# Bacillus subtilis sspG, Small, acid-soluble spore protein G

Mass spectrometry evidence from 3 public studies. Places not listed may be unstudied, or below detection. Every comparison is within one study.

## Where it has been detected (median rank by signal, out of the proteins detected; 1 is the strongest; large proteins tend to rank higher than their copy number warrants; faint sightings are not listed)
spores and germinating cells	no. 170 of 1500 (1 study)
spores	no. 540 of 1300 (1 study)

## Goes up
20 h vs 8 h of biofilm growth [pellicle biofilm of Bacillus subtilis NCIB 3610]: quantified only in 20 h (n=3)